Title: Glutamine amidotransferase type-2 domain-containing protein (GLYMA_03G128300), Glycine max [A0A368UIE9]

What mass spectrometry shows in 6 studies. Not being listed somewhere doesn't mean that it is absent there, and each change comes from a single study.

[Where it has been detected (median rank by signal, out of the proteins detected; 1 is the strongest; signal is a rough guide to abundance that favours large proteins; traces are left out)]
  leaf (Glycine max with Tetranychus urticae) [no. 120 of 840 (1 study)]
  leaf [no. 260 of 1800 (4 studies, 58 to 470)]
  root [no. 2200 of 5500 (1 study)]
  radicle [no. 1800 of 3100 (1 study)]

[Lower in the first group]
  leaves of soybean plants (Glycine max) | Tetranychus urticae infestation (21 days) vs not infested | 2.7x (n=3)